Title: P17314 (Alpha-amylase/trypsin inhibitor CM3), Triticum aestivum

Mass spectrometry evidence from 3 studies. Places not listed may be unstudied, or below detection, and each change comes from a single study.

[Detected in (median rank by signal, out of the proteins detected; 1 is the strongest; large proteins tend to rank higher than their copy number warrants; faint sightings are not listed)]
  wheat flour  #1 of 1900 (1 study)
  sourdough (microbial community with Triticum aestivum)  #2 of 2500 (1 study)
  aleurone  #74 of 810 (1 study)
  sub-aleurone  #91 of 710 (1 study)
  starchy endosperm  #120 of 830 (1 study)
  endosperm transfer cells  #240 of 900 (1 study)

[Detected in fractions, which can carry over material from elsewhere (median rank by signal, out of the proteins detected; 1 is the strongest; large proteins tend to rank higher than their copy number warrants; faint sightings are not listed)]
  grain flour, albumin/globulin extract  #1 of 530 (1 study)